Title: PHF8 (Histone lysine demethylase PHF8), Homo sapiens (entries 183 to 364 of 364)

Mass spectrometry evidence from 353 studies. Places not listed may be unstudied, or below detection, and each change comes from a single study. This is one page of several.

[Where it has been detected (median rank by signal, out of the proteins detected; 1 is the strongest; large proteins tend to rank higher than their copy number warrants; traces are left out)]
• SK-N-BE(2) cells — #4800 of 7600 (1 study)
• NCI-H2030 cells — #4900 of 7900 (1 study)
• HFFF-TERT fibroblasts (Homo sapiens with human cytomegalovirus) — #4700 of 7300 (1 study)
• EBC-1 cells — #4700 of 7100 (1 study)
• SNU-C5 cells (Homo sapiens with Escherichia coli) — #5400 of 9100 (1 study)
• mobilized peripheral blood CD34+ cells — #5200 of 8300 (1 study)
• SNU-C5 cells — #5200 of 8000 (1 study)
• MD55A3 cells — #5100 of 7700 (1 study)
• lung — #5700 of 9800 (2 studies, 4900 to 6600)
• lentoid bodies — #5400 of 8700 (1 study)
• SW1990 cells — #4900 of 7000 (1 study)
• bone marrow mesenchymal stem cells — #4900 of 7100 (1 study)
• U-87 MG cells — #5000 of 7400 (1 study)
• Caco-2 cells (Homo sapiens with Severe acute respiratory syndrome coronavirus 2) — #5100 of 7400 (1 study)
• IMR-90 cells — #5100 of 7500 (1 study)
• PC-3 cells — #5200 of 7500 (3 studies, 3800 to 6000)
• induced neurons — #5300 of 7600 (3 studies, 3700 to 6100)
• iPSC-derived macrophages — #5800 of 9100 (1 study)
• leukemic stem/progenitor cells — #5400 of 7800 (1 study)
• iPSC-derived dopaminergic neurons — #5900 of 8800 (1 study)
• Merkel cell carcinoma xenograft tumor (Homo sapiens with Mus musculus) — #6500 of 11000 (1 study)

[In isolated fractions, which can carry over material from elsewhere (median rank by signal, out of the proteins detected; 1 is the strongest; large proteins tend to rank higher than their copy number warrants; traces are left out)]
• HEK293 cells, polysome fractions 11-20 — #580 of 2300 (1 study)
• HEK293 cells, polysome fractions 9-10 — #790 of 2900 (1 study)
• KBM-7 cells, chromatin — #920 of 3200 (1 study)
• HEK293 cells, nucleoplasm — #1100 of 4000 (1 study)
• Huh7 cells, nucleus — #1200 of 4200 (1 study)
• HEK293 cells, chromatin — #1300 of 4500 (1 study)

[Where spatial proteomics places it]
• nucleus — U2OS cells, Flp-In 293 cells, HEK293 cells
• chromatin — U2OS cells

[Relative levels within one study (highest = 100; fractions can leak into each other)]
• HCC1419 cells 100, T47D cells 86, SUM149PT cells 85, CAL-51 cells 78, down to HCC1143 cells 55
• embryoid bodies 100, induced pluripotent stem cells 70, foreskin fibroblasts 29
• RKO cells 100, induced pluripotent stem cells 55, HT-29 cells 43
• embryonic stem cells 100, embryoid bodies 86, foreskin fibroblasts 50
• TT cells 100, KYSE-270 cells 99, COR-L24 cells 26, SU.86.86 cells 9
• induced pluripotent stem cells 100, iPSC-derived endothelial cells 19
• HEK293T cells 100, CAL-33 cells 63, Jurkat cells 61, SK-N-AS cells 33
• HEK293T cells 100, HCT116 cells 48, U2OS cells 37, RPE1 cells 23
• A431 cells 100, Jurkat cells 100, NCI-H1975 cells 87, SK-MEL-147 cells 86, down to NCI-H2030 cells 41
• MIA PaCa-2 cells 100, PANC-1 cells 17, SW1990 cells 16, AsPC-1 cells 9, down to Panc 10.05 cells 2
• fractions of neural stem cells: nucleus 100, whole 36, cytosol 16
• MOLM-16 cells 100, NOMO-1 cells 83, K562 cells 42

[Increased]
• embryoid bodies differentiated from human hi12 iPSCs vs human hi12 induced pluripotent stem cells; embryoid bodies vs iPSCs: 1.4× (n=3)
• crude chromatin fraction of human HEK293 cells; heat shock vs control: 3.2× (n=3)
• crude chromatin fraction of human HEK293 cells; heat shock followed by recovery vs control: 3.4× (n=3)
• human HEK293T cells; chronic heat stress 39 °C for 1 day vs 37 °C, wild type: 1.6× (n=3)
• human HFFF-TERT fibroblasts; MG132 (from 2 h after infection) vs no MG132, in vaccinia virus infection at 12 h: 1.5× (n=3)
• NP-40-soluble fraction of human IMR90 lung fibroblasts; replicative senescent vs proliferative, both ATP-supplemented: 1.6× (n=4)
• human induced pluripotent stem cells 201B7 vs human dermal fibroblasts HDF1388 in culture; iPSC 201B7 vs parental dermal fibroblasts: quantified only in iPSC (n=3)
• human Ff-I01 iPSCs differentiated into hepatocyte-like cells in 2D culture; day 7 of differentiation vs day 0 iPSCs: 1.7× (n=3)
• human K029A melanoma cells; chronic BRAF-inhibitor resistant vs parental, both DMSO-treated: 2.2× (n=3)
• early-stage non-small cell lung cancer tumours; large cell neuroendocrine carcinoma vs adenocarcinoma: 1.8× (n=10)
• human MCF7 breast cancer cells; STARD7 shRNA knockdown vs control shRNA: 1.6× (n=3)
• human THP-1 cells; Semliki Forest virus infection vs mock: 1.8× (n=4)

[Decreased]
• human 22Rv1 prostate cancer cells; PeS-9 (4 µM, 48 h) vs DMSO vehicle: 1.9× (n=3)
• human A549-ACE2 cells; SARS-CoV-2 infection (24 h) vs mock: 3.1× (n=4)
• human Calu-3 cells; SARS-CoV-2 infection (24 h) vs mock: 1.4× (n=3)
• colorectal cancer patient-derived organoid cells expanded in culture; interferon gamma (600 ng/ml, 48 h) vs DMSO vehicle control: 1.7× (n=3)
• human HAP1 cells; IFNα2a vs untreated, in USP18 knockout: quantified only in KO (n=3)
• human HCC827 lung adenocarcinoma cells; gefitinib-resistant HCC827/GR vs parental HCC827: 2× (n=3)
• human HEK293 cells; BI03058451 (1 µM, 24 h) vs DMSO: 1.6× (n=3)
• human HEK293 cells; cycloheximide (100 µg/ml, 24 h) vs DMSO: 1.6× (n=3)
• human HEK293 cells; CC-885 (1 µM, 24 h) vs DMSO: 1.5× (n=3)
• human HEK293T cells; MG132 vs DMSO in cysteine-free medium: 2.4× (n=4)
• human HT-1080 cells; PSTK knockout vs wild type: 1.5× (n=5)
• human HT-1080 cells; PSTK knockout vs wild type, both treated with BSO: 1.9× (n=5)
• proliferative early-passage human IMR90 lung fibroblasts; Inflachromene (5 days) vs untreated: 1.8× (n=3)
• human hiPSC-derived Ngn2-induced neurons vs human hiPSCs; Ngn2-induced neurons (18 days) vs hiPSCs: 2.7× (n=2)
• H9 human embryonic stem cells differentiating into induced neurons by NGN2 induction; day 6 vs day 0 of neuronal differentiation: 1.4× (n=2)
• H9 human embryonic stem cells differentiating into induced neurons by NGN2 induction; day 8 vs day 0 of neuronal differentiation: 1.4× (n=2)
• H9 human embryonic stem cells differentiating into induced neurons by NGN2 induction; day 10 vs day 0 of neuronal differentiation: 1.7× (n=2)
• H9 human embryonic stem cells differentiating into induced neurons by NGN2 induction; day 12 vs day 0 of neuronal differentiation: 1.5× (n=2)
• human iPSC-derived endothelial cells vs human induced pluripotent stem cells; iPSC-derived endothelial cells (day 21) vs undifferentiated iPSCs: 5× (n=3)
• human KOLF2.1J iPSCs differentiated into neurons in culture; day 10 of neuronal differentiation vs undifferentiated iPSCs: 1.9× (n=5)
• human KOLF2.1J iPSCs differentiated into neurons in culture; day 14 of neuronal differentiation vs undifferentiated iPSCs: 2.9× (n=5)
• human KOLF2.1J iPSCs differentiated into neurons in culture; day 21 of neuronal differentiation vs undifferentiated iPSCs: 2.9× (n=5)
• human KOLF2.1J iPSCs differentiated into neurons in culture; day 28 of neuronal differentiation vs undifferentiated iPSCs: 2.6× (n=5)
• human Ff-I01 iPSCs differentiated into hepatocyte-like cells in 2D culture; day 21 of differentiation vs day 0 iPSCs: 1.9× (n=3)
• human LNCaP cells; compound T (48 h) vs DMSO: 2× (n=3)
• human LUHMES cells differentiated towards neurons in culture; day 15 of differentiation vs day 0, wild type: 1.6× (n=3)
• human MCF7 breast cancer cells; tamoxifen-resistant (TAMR) vs parental, both serum-starved and unstimulated: 1.6× (n=3)
• human MDA-MB-231 breast cancer cells; palbociclib (7 days) vs DMSO, in serum-containing medium: 2.2× (n=2)
• human MDA-MB-231 breast cancer cells; palbociclib (7 days) vs DMSO, serum-free medium for the last 24 h: 1.8× (n=3)
• human NCI-H660 cells; compound T (48 h) vs DMSO: 1.6× (n=3)
• human OVCAR3 ovarian cancer cells; wheldone (1 µM, 24 h) vs DMSO: 1.7× (n=3)
• human PaTu-8902 pancreatic cancer cells; 5 uM brequinar (7 days) vs DMSO: 1.3× (n=3)
• human PaTu-8988T pancreatic cancer cells; 5 uM brequinar (24 h) vs DMSO: 1.9× (n=3)
• human PC3 prostate cancer cells vs human RWPE-1 benign prostate epithelial cells; PC3 prostate cancer cells vs benign RWPE-1 cells, both in MEM: 1.7× (n=3)
• human ReNcell neural stem cells differentiated into neurons; day 3 vs day 0 of neuronal induction, 2D culture: 1.4× (n=2)
• human ReNcell neural stem cells differentiated into neurons; day 8 vs day 0 of neuronal induction, 2D culture: 1.7× (n=2)
• human ReNcell neural stem cells differentiated into neurons; day 18 vs day 0 of neuronal induction, 2D culture: 2× (n=2)
• human ReNcell neural stem cells differentiated into neurons; day 3 vs day 0 of neuronal induction, 3D culture: 1.3× (n=2)
• human SEM B-cell acute lymphoblastic leukemia cells carrying an auxin-inducible degron on CTCF; CTCF degradation by IAA (48 h) vs untreated: 1.3× (n=3)
• human SH-SY5Y neuroblastoma cells; differentiation for 10 days vs undifferentiated, wild type: 2.3× (n=3)
• PMA-differentiated human THP-1 macrophages; MVA infection with cytosine arabinoside (12 h) vs mock-infected (12 h): 1.4× (n=2)

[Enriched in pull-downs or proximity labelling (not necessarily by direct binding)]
• streptavidin pull-downs of biotinylated proteins from human A375 melanoma cells expressing miniTurbo-tagged SOX10 vs streptavidin pull-downs of biotinylated proteins from human A375 melanoma cells expressing nuclear-localized miniTurbo; N-terminal miniTurbo-SOX10 pull-down vs NLS-miniTurbo control: quantified only in mT-SOX10 (n=3)
• streptavidin pull-downs of biotinylated proteins from human A549 cells expressing BRD9-TurboID vs streptavidin pull-downs of biotinylated proteins from human A549 cells expressing mCherry-TurboID; BRD9-TurboID vs mCherry-TurboID control: 14× (n=3)
• co-immunoprecipitations from human A549-ACE2 cells; anti-SND1 pull-down vs IgG, uninfected cells: 3.6× (n=2)
• streptavidin bead pull-downs from lysates of differentiated human KM571 muscle cells; LNA phosphorothioate SSO pull-down vs beads alone: quantified only in LNA SSO (n=3)
• anti-FLAG pull-downs from human DU145 cells; SpCas9-Flag pull-down vs negative control pull-down: 4.4× (n=3)
• streptavidin BioID pull-downs from human HEK293 T-REx Flp-In cells; BirA*-CAPAM pull-down vs BirA* alone: quantified only in CAPAM bait (n=3)
• tagged-bait pull-downs from human Flp-In T-REx 293 cells; ADAR1 p110 wild-type bait vs GFP control bait, no interferon: quantified only in p110 WT untreated (n=3)
• tagged-bait pull-downs from human Flp-In T-REx 293 cells; ADAR1 p110 wild-type bait vs GFP control bait, interferon treated: quantified only in p110 WT IFN (n=3)
• chromatin immunoprecipitates from doxycycline-induced human H9-TCF7L1 embryonic stem cells; anti-FLAG (FLAG-TCF7L1) pull-down vs IgG control: quantified only in FLAG-TCF7L1 (n=3)
• anti-HA pull-downs from formaldehyde-crosslinked human HAP1 cells; SRBD1-HA pull-down vs parental cells without HA tag: 9× (n=4)
• GFP-Trap pull-downs from human HEK-293 T-REx Flp-In cells; GFP-METTL9 pull-down vs GFP alone: 5.8× (n=3)
• streptavidin pull-downs of biotinylated proteins from human HEK293 Flp-In T-REx cells expressing FLAG-TurboID constructs; full-length RNPS1-TurboID vs NLS-TurboID control: 2.7× (n=4)
• streptavidin pull-downs of biotinylated proteins from human HEK293 Flp-In T-REx cells expressing Myc-UltraID constructs; full-length RNPS1-UltraID vs NLS-UltraID control: 18× (n=4)
• streptavidin pull-downs from human HEK293 cells; tLT330-BirA*Flag pull-down vs BirA*Flag alone: 3.9× (n=3)
• GFP-Trap pull-downs from nuclear-enriched extracts of human HEK293 Flp-In T-REx cells; eGFP-FAN1 pull-down vs parental cells without GFP-FAN1: 11× (n=4)
• pull-downs with recombinant AMP-Rlig1 from lysates of human HEK293 Rlig1-knockout cells vs pull-downs with beads alone from lysates of human HEK293 Rlig1-knockout cells; AMP-Rlig1 pull-down vs bead control, menadione-treated cells: quantified only in AMP-Rlig1 (n=3)
• pull-downs with recombinant K57A-Rlig1 from lysates of human HEK293 Rlig1-knockout cells vs pull-downs with beads alone from lysates of human HEK293 Rlig1-knockout cells; K57A-Rlig1 pull-down vs bead control, menadione-treated cells: quantified only in K57A-Rlig1 (n=3)
• human HEK293T cells, nucleus proximity-labeling samples; BmTyr with Cu labeling vs untransfected: quantified only in BmTyr Cu (n=3)
• human 293T cells; organic solvent extraction of cross-linked nucleic acid-protein complexes vs total cell lysate: 3.6× (n=3)
• anti-GFP chromatin pull-downs from human HEK293T cells with doxycycline-induced GFP-tagged protein; ZBTB11-GFP pull-down vs GFP alone: quantified only in ZBTB11-GFP (n=2)
• anti-GFP chromatin pull-downs from human HEK293T cells with doxycycline-induced GFP-tagged protein; ZBTB7A-GFP pull-down vs GFP alone: quantified only in ZBTB7A-GFP (n=2)
• anti-GFP pull-downs from human HEK293T cells transiently expressing GFP-fusion proteins; GFP-TRIB3 pull-down vs GFP alone: 6.4× (n=3)
• anti-GFP pull-downs from human HEK293T cells transiently expressing GFP-fusion proteins; GFP-TRIB3 N-terminal deletion pull-down vs GFP alone: 5.7× (n=3)
• streptavidin pull-downs from human 293T cells expressing TurboID; TurboID-FOXN4 pull-down vs TurboID alone: 8.8× (n=3)
• streptavidin pull-downs of biotinylated proteins from human HEK293T cells expressing miniTurbo fusions; MAFG miniTurbo pull-down (DMSO) vs NLS-miniTurbo control: 21× (n=2)
• co-immunoprecipitations from nuclear fractions of human LNCaP-AR cells; anti-BAF155 pull-down vs rabbit IgG control: quantified only in BAF155 LNCaP-AR (n=2)
• co-immunoprecipitations from nuclear fractions of human NCI-H660 cells; anti-BAF155 pull-down vs rabbit IgG control: quantified only in BAF155 H660 (n=3)
• anti-CHD1 RIME pull-downs of cross-linked chromatin from human prostate cancer cells vs anti-IgG RIME pull-downs of cross-linked chromatin from human prostate cancer cells; CHD1 pull-down vs IgG control: quantified only in CHD1 IP (n=2)
• streptavidin pull-downs of biotinylated proteins from human RKO cells expressing TurboID-TRIM52 vs streptavidin pull-downs of biotinylated proteins from human RKO cells expressing TurboID-EGFP; TurboID-TRIM52 pull-down vs TurboID-EGFP pull-down, both untreated: 4.6× (n=3)
• streptavidin pull-downs of biotinylated proteins from human RKO cells expressing TurboID-TRIM52 vs streptavidin pull-downs of biotinylated proteins from human RKO cells expressing TurboID-EGFP; TurboID-TRIM52 pull-down vs TurboID-EGFP pull-down, both with epoxomicin: 3.3× (n=3)
• BioID proximity-labelled proteins from human T-REx HEK293 cells; NS5 BioID vs negative control: 8.8× (n=4)

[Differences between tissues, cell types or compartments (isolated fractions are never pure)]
• Homo sapiens CD4+ T cells; nucleus vs cytosol, resting cells: 5.2× higher (n=3)
• Homo sapiens cultured cells; nucleus vs cytoplasm in mock-infected cells: 22× higher (n=4)
• Homo sapiens; foreskin fibroblasts vs H9 embryonic stem cells: 1.7× lower (n=3)
• Homo sapiens; foreskin fibroblasts vs HS980 embryonic stem cells: 2× lower (n=3)
• Homo sapiens HEK293F cells; nuclear fraction vs cytoplasmic fraction: quantified only in nucleus input (n=4)
• Homo sapiens; HepG2 cells vs PH5CH hepatocytes: 1.6× higher (n=3)
• human neural stem cells; nucleus vs whole cell input: 2.6× higher (n=4)
• human neural stem cells; nucleus vs cytosol: 6.2× higher (n=4)
• Homo sapiens; RKO cells vs iPSCs: 1.8× higher (n=3)

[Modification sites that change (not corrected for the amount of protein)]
• K682 acetylation (Q9UPP1): human JJN3 multiple myeloma cells; KANSL2 knockout vs wild type: 3.1× lower (n=4)
• S1021 phosphorylation (Q9UPP1): human BL-2 Burkitt lymphoma cells; 30 min anti-IgM stimulation vs unstimulated, both with DMSO solvent: 1.5× higher (n=2)
• S1021 phosphorylation (Q9UPP1): human cardiac myocytes (HCM) in culture; 10% serum (10 min) vs untreated: 3.1× higher (n=4)
• S1021 phosphorylation (Q9UPP1): human D425 medulloblastoma cells; bFGF (50 ng/ml, 5 min) vs PBS, both with DMSO pretreatment: 1.6× higher (n=3)
• S1021 phosphorylation (Q9UPP1): human D425 medulloblastoma cells; bFGF (50 ng/ml, 5 min) vs PBS, both with Prostetin pretreatment: 1.8× higher (n=3)
• S1021 phosphorylation (Q9UPP1): human DLD-1 cells; 10% serum (10 min) vs untreated: 3.7× higher (n=4)
• S1021 phosphorylation (Q9UPP1): human NCI-H358 lung cancer cells; MRTX1257 (24 h) vs DMSO: 2.2× lower (n=4)
• S1021 phosphorylation (Q9UPP1): human HaCaT cells; 10% serum (10 min) vs untreated: 3.9× higher (n=4)
• S1021 phosphorylation (Q9UPP1): human HCT116 cells; Salmonella infection (30 min) vs uninfected: 3.7× higher (n=3)
• S1021 phosphorylation (Q9UPP1): human HCT116 cells; Salmonella infection (2 h) vs uninfected: 2.2× higher (n=3)
• S1021 phosphorylation (Q9UPP1): human HCT116 cells; Salmonella infection for 2 h vs 30 min: 1.8× lower (n=3)
• S1021 phosphorylation (Q9UPP1): human MIA PaCa-2 cells; 10% serum (10 min) vs untreated: 2.1× higher (n=4)
• S1021 phosphorylation (Q9UPP1): human ML-1 cells; 10% serum (10 min) vs untreated: 3× higher (n=4)
• S1021 phosphorylation (Q9UPP1): human RPE1 epithelial cells; DYRK1B-SFB overexpression (doxycycline, 36 h) vs DYRK1B control line: 1.8× higher (n=2)
• S1021 phosphorylation (Q9UPP1): human pluripotent stem cells differentiating into cerebral organoids; 4 days vs 0 min of differentiation: 1.8× higher (n=4)
• S1021 phosphorylation (Q9UPP1): human pluripotent stem cells differentiating into cerebral organoids; 8 days vs 0 min of differentiation: 2.7× higher (n=4)
• S120 phosphorylation (Q9UPP1): human RPE1 epithelial cells; DYRK1B-SFB overexpression (doxycycline, 36 h) vs DYRK1B control line: 1.7× lower (n=2)
• S120 phosphorylation (Q9UPP1): human RPE-1 retinal pigment epithelial cells; DYRK1A(WT)-SFB overexpression vs parental: 1.5× lower (n=4)
• S120 phosphorylation (Q9UPP1): human RPE-1 retinal pigment epithelial cells; kinase-dead DYRK1A(K188R)-SFB vs wild-type DYRK1A-SFB overexpression: 1.3× higher (n=4)
• S722 phosphorylation (Q9UPP1): human HaCaT cells; 10% serum (10 min) vs untreated: 9.4× higher (n=4)
• S802 phosphorylation (Q9UPP1): human BL-2 Burkitt lymphoma cells; 30 min anti-IgM stimulation vs unstimulated, both with DMSO solvent: 2.3× lower (n=2)
• S804 phosphorylation (Q9UPP1): human D425 medulloblastoma cells; Prostetin (250 nM, 1 h) vs DMSO, both stimulated with bFGF: 1.5× lower (n=3)
• S804 phosphorylation (Q9UPP1): human OVCAR5 ovarian cancer cells; cisplatin for 24 h vs untreated, V5 control cells: quantified only in V5 cisplatin 24h (n=4)
• S804 phosphorylation (Q9UPP1): human PANC-1 pancreatic carcinoma cells; vvDD-IL2 vaccinia virus infection vs mock: 1.5× lower (n=4)
• S804 phosphorylation (Q9UPP1): human RPE-1 retinal pigment epithelial cells; DYRK1A(WT)-SFB overexpression vs parental: 1.9× lower (n=4)
• S804 phosphorylation (Q9UPP1): human RPE-1 retinal pigment epithelial cells; kinase-dead DYRK1A(K188R)-SFB vs wild-type DYRK1A-SFB overexpression: 1.8× higher (n=4)
• S857 phosphorylation (Q9UPP1): human ACHN kidney cancer cells with RICTOR shRNA vs human ACHN kidney cancer cells with scrambled shRNA; RICTOR shRNA vs scrambled shRNA, both not irradiated: 11× higher (n=4)
• S857 phosphorylation (Q9UPP1): human PANC-1 pancreatic carcinoma cells; vvDD-IL2 vaccinia virus infection vs mock: 1.4× lower (n=4)
• S857 phosphorylation (Q9UPP1): human retinal pigment epithelial cells; USP7 inhibitor (2 h) vs untreated: 1.5× lower (n=3)
• S857 phosphorylation (Q9UPP1): human retinal pigment epithelial cells; USP7 inhibitor (4 h) vs untreated: 1.9× lower (n=2)
• S857 phosphorylation (Q9UPP1): human retinal pigment epithelial cells; okadaic acid vs untreated: 1.6× lower (n=3)
• S880 phosphorylation (Q9UPP1): human NCI-H358 lung cancer cells; MRTX1257 (24 h) vs DMSO: 1.6× lower (n=4)
• S880 phosphorylation (Q9UPP1): human HepG2 cells; 10% serum (10 min) vs untreated: 2.2× lower (n=4)
• S880 phosphorylation (Q9UPP1): human Jurkat T cells; activation for 6 h vs unstimulated: 1.6× higher (n=3)
• S880 phosphorylation (Q9UPP1): human PANC-1 pancreatic carcinoma cells; vvDD-IL2 vaccinia virus infection vs mock: 1.5× lower (n=4)
• S880 phosphorylation (Q9UPP1): human RPE1 epithelial cells; DYRK1B-SFB overexpression (doxycycline, 36 h) vs DYRK1B control line: 1.5× lower (n=2)
• S880 phosphorylation (Q9UPP1): human RPE-1 retinal pigment epithelial cells; DYRK1A(WT)-SFB overexpression vs parental: 1.4× lower (n=4)
• S880 phosphorylation (Q9UPP1): human skin-derived mast cells cultured from skin; SCF (8 min) vs untreated: 1.8× higher (n=3)
• S880 phosphorylation (Q9UPP1): human skin-derived mast cells cultured from skin; SCF (30 min) vs untreated: 2.1× higher (n=3)
• S880 phosphorylation (Q9UPP1): human skin-derived mast cells cultured from foreskin tissue; SCF (8 min) vs untreated: 1.8× higher (n=3)
• S880 phosphorylation (Q9UPP1): human skin-derived mast cells cultured from foreskin tissue; SCF (30 min) vs untreated: 2.1× higher (n=3)
• S880 phosphorylation (Q9UPP1): human SW-480 colorectal adenocarcinoma cells; LB-100 (4 µM, 12 h) vs untreated: 1.6× lower (n=4)
• S969 phosphorylation (Q9UPP1): human ML-1 cells; 10% serum (10 min) vs untreated: 75× lower (n=4)
• T800 phosphorylation (Q9UPP1): human BL-2 Burkitt lymphoma cells; 30 min anti-IgM stimulation vs unstimulated, both with DMSO solvent: 1.5× lower (n=2)
• T810 phosphorylation (Q9UPP1): human BL-2 Burkitt lymphoma cells; 30 min anti-IgM stimulation vs unstimulated, both with DMSO solvent: 1.5× lower (n=2)
• T886 phosphorylation (Q9UPP1): human BL-2 Burkitt lymphoma cells; 30 min anti-IgM stimulation vs unstimulated, both with DMSO solvent: 1.4× lower (n=2)
• T886 phosphorylation (Q9UPP1): human NCI-H358 lung cancer cells; MRTX1257 (24 h) vs DMSO: 1.6× lower (n=4)
• T886 phosphorylation (Q9UPP1): human PANC-1 pancreatic carcinoma cells; vvDD-IL2 vaccinia virus infection vs mock: 1.8× lower (n=4)